== CD1E – T-cell surface glycoprotein CD1e, membrane-associated, Homo sapiens ==

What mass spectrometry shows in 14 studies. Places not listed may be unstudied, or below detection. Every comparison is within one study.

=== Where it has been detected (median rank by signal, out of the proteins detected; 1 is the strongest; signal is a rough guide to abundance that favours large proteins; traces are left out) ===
- SupT1 cells | rank 580 of 2300 (1 study)
- HPB-ALL cells | rank 910 of 3200 (1 study)
- Jurkat cells | rank 3500 of 6700 (8 studies, middle half 3000 to 3600)
- MOLT-4 cells | rank 3400 of 5600 (2 studies, 3300 to 3500)

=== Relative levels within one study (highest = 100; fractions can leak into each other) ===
- MOLT-3 cells 100, HPB-ALL cells 97, P12-ICHIKAWA cells 71, Jurkat cells 63, down to MOLT-16 cells 2

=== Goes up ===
- type B3 thymoma vs type A thymoma [human thymus tissue]: quantified only in thymoma B3 (n=5)